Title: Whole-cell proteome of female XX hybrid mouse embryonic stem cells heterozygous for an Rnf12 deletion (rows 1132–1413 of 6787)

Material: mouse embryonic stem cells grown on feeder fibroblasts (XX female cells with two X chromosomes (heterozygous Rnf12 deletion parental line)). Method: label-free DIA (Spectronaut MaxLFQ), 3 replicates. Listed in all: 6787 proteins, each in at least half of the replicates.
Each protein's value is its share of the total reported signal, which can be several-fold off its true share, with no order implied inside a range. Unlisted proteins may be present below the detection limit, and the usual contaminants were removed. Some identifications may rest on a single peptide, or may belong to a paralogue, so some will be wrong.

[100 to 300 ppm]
Afg3l2 [Q8JZQ2]; Aldh9a1 [Q9JLJ2]; Amt [Q8CFA2]; Aprt [P08030]; Arcn1 [Q5XJY5]; Bptf [E9Q6A7]; Clpp [O88696]; Cox6b1 [P56391]; Dnajc13 [D4AFX7]; Esf1 [Q3V1V3]; Get3 [O54984]; Glg1 [Q61543]; Iars2 [Q8BIJ6]; Idh1 [O88844].
Ints3 [Q7TPD0]; Kif20b [Q80WE4]; Lama5 [Q61001]; Letm1 [Q9Z2I0]; LRWD1 [Q8BUI3]; Lsm8 [Q6ZWM4]; Mrps27 [Q8BK72]; Mrps5 [Q99N87]; Ndufa10 [Q99LC3]; Nipsnap1 [O55125]; Polr2h [Q923G2]; Ppan [Q91YU8]; Ppm1g [Q61074]; Prph [P15331].
Psmb5 [O55234]; Psmb7 [P70195]; Psme3 [P61290]; Rps27l [Q6ZWY3]; S100a6 [P14069]; Tomm34 [Q9CYG7]; Txnrd1 [Q9JMH6]; Vat1 [Q62465]; Virma [A2AIV2]; Wbp11 [Q923D5]; Wdr74 [Q8VCG3]; Znf207 [Q9JMD0]; Zscan10 [Q3URR7].

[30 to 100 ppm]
Abcb7 [Q61102]; Acaa2 [Q8BWT1]; Acp1 [Q9D358]; Acsl3 [Q9CZW4]; Adam17 [J3QMF2]; Adss2 [P46664]; Agps [Q8C0I1]; Ahnak2 [A0A7N9VR94]; Aimp1 [P31230]; Ak4 [Q9WUR9]; Akap1 [O08715]; Akap8 [Q9DBR0]; Anln [Q8K298]; Anxa1 [P10107].
Ap1b1 [O35643]; Apoo [Q9DCZ4]; Arl8a [Q8VEH3]; Arpc4 [P59999]; Asah1 [Q9WV54]; Ash2l [E9PU93]; Atad1 [Q9D5T0]; Atp1b3 [P97370]; Atp5mk [Q78IK2]; Atp6v1b2 [P62814]; Bag6 [Q9Z1R2]; Bcat2 [O35855]; Bckdha [Q3U3J1]; Brd2 [Q7JJ13].
Brd3 [Q8K2F0]; Cbr1 [P48758]; Ccdc47 [Q9D024]; Cd9 [P40240]; Cdv3 [Q4VAA2]; Chchd2l [B2RPU8]; Chchd3 [Q9CRB9]; Chtop [Q9CY57]; Ciapin1 [Q8WTY4]; Ckap5 [A2AGT5]; Clpb [Q60649]; Clta [B1AWE0]; Cluh [A0A0R4J140]; Cpsf3 [Q9QXK7].
Csnk2b [P67871]; Ctcf [Q61164]; Ctr9 [Q62018]; Cwc22 [Q8C5N3]; Cycs [P62897]; Dad1 [P61804]; Dap3 [Q9ER88]; Dbt [P53395]; Dhx30 [Q99PU8]; Dhx8 [A2A4P0]; Dnaja3 [Q99M87]; Dnajb11 [Q99KV1]; Dnajc7 [Q9QYI3]; Dnajc8 [Q6NZB0].
Dnm1l [Q8K1M6]; Dpf2 [Q61103]; Dpm1 [O70152]; Drg1 [P32233]; Eif1ax [Q8BMJ3]; Eif1b [Q9CXU9]; Eif3j2 [Q66JS6]; Eif3k [Q9DBZ5]; Eif4h [Q9WUK2]; Elac2 [Q80Y81]; Ercc6l [Q8BHK9]; Erlin2 [Q8BFZ9]; Ero1a [Q8R180]; Erp44 [Q9D1Q6].
Ewsr1 [Q61545]; Exosc4 [Q921I9]; Ezh2 [Q61188]; Fabp3 [P11404]; Fip1l1 [Q9D824]; Fmr1 [P35922]; Ftl1 [P29391]; Gatad2b [Q8VHR5]; Gna11 [P21278]; Golgb1 [E9PVZ8]; Gpc4 [P51655]; Grwd1 [Q810D6]; Hars1 [Q61035]; Hint1 [P70349].
Hmga2 [P52927]; Hmox2 [O70252]; Ide [Q8CGB9]; Igbp1 [Q61249]; Igf2bp2 [Q5SF07]; Ints1 [Q6P4S8]; Ipo4 [Q8VI75]; Ipo9 [Q91YE6]; Itga5 [P11688]; Kif11 [Q6P9P6]; Kif20a [P97329]; Kif5b [Q61768]; Kifc1 [Q9QWT9]; Klf5 [Q9Z0Z7].
Kpna4 [A0A0B4J1E7]; Lama1 [P19137]; Lamp1 [P11438]; Larp7 [Q05CL8]; Lsm3 [P62311]; Mad2l1 [Q9Z1B5]; Manf [Q9CXI5]; Mapre1 [Q61166]; Mfap1a/Mfap1b [C0HKD8]; Mogs [Q80UM7]; Mrpl19 [Q9D338]; Mrpl21 [Q9D1N9]; Mrpl23 [O35972]; Mrpl37 [Q921S7].
Mrpl39 [Q9JKF7]; Mrpl4 [Q9DCU6]; Mrpl45 [Q9D0Q7]; Mrps23 [Q8VE22]; Mrps31 [Q61733]; Mrps34 [Q9JIK9]; Mrps35 [Q8BJZ4]; Myo1c [Q9WTI7]; Nampt [Q99KQ4]; Ncapd2 [Q8K2Z4]; Ndufa8 [Q9DCJ5]; Ndufb11 [O09111]; Ndufv2 [Q9D6J6]; Nln [Q91YP2].
Nol9 [Q3TZX8]; Nop10 [Q9CQS2]; Nsa2 [Q9CR47]; Nufip2 [Q5F2E7]; Nup37 [Q9CWU9]; Nup43 [P59235]; Nup58 [Q8R332]; Orc3 [Q9JK30]; P4ha1 [Q60715]; Palm3 [A2TJV2]; Pcx [E9QPD7]; Pdap1 [Q3UHX2]; Pdk3 [Q922H2]; Pdzd4 [Q9QY39].
Pgam2 [O70250]; Plod3 [Q9R0E1]; Plp2 [Q9R1Q7]; Polr1e [Q8K202]; Polr1g [Q76KJ5]; Pop1 [Q8K205]; Ppa2 [Q91VM9]; Ppil1 [Q9D0W5]; Ppp1cb [P62141]; Ppp2ca [P63330]; Ppp2r1b [Q7TNP2]; Ppwd1 [Q8CEC6]; Prdx4 [O08807]; Prpf31 [Q8CCF0].
Psmb3 [Q9R1P1]; Psmd14 [O35593]; Psmd8 [Q9CX56]; Ptrh2 [Q8R2Y8]; Pycr1 [Q922W5]; Rab14 [Q91V41]; Rad50 [P70388]; Rae1 [Q8C570]; Rala [P63321]; Raver1 [Q9CW46]; Rbm22 [Q8BHS3]; Rbm26 [Q6NZN0]; Rbm27 [Q5SFM8]; Rbpms2 [Q8VC52].
Rcn3 [Q8BH97]; Rcor2 [Q8C796]; Rexo4 [Q6PAQ4]; Rfc2 [Q9WUK4]; Rfc4 [Q99J62]; Rfc5 [Q9D0F6]; Rhoa [Q9QUI0]; Riox1 [Q9JJF3]; Rnf2 [Q9CQJ4]; Rnmt [Q9D0L8]; Rpl22l1 [Q9D7S7]; Rpp30 [O88796]; Rprd2 [Q6NXI6]; Rsf1 [E9PWW9].
Scrib [Q80U72]; Sdhb [Q9CQA3]; Sec61a2 [Q9JLR1]; Sec63 [Q8VHE0]; Septin11 [Q8C1B7]; Septin2 [P42208]; Sf3b4 [Q8QZY9]; Sf3b5 [Q923D4]; Sgpl1 [Q8R0X7]; Skt [A2AQ25]; Slc1a5 [Q9ESU7]; Slc29a1 [Q9JIM1]; Slc7a5 [Q9Z127]; Slx9 [P58468].
Smarcb1 [Q9Z0H3]; Smc2 [Q8CG48]; Snap23 [O09044]; Snrpb2 [Q9CQI7]; Spcs2 [Q9CYN2]; Spen [Q62504]; Spout1 [Q3UHX9]; Sptbn2 [Q68FG2]; Srpk1 [O70551]; Srsf9 [Q9D0B0]; Stag1 [Q9D3E6]; Tet1 [Q3URK3]; Thbs1 [Q80YQ1]; Thoc5 [Q8BKT7].
Thumpd1 [Q99J36]; Tial1 [P70318]; Tmed2 [Q9R0Q3]; Tmem214 [Q8BM55]; Tp53bp1 [P70399]; Tpd52l2 [Q9CYZ2]; Tpm4 [Q6IRU2]; Trnt1 [Q8K1J6]; Tsfm [Q9CZR8]; Tst [P52196]; Ubap2 [Q91VX2]; Ubqln1 [Q8R317]; Ubqln2 [Q9QZM0]; Ubxn1 [Q922Y1].
Uchl4 [P58321]; Uchl5 [Q9WUP7]; Uqcr10 [Q8R1I1]; Urb2 [E9Q7L1]; Uso1 [Q9Z1Z0]; Usp10 [P52479]; Vapb [Q9QY76]; Wars1 [P32921]; Wdr1 [O88342]; Wdr33 [Q8K4P0]; Wiz [O88286]; Xrcc6 [P23475]; Yes1 [Q04736]; Zc3h14 [Q8BJ05].
Zcchc8 [Q9CYA6]; Znf281 [Q99LI5]; Znf462 [B1AWL2].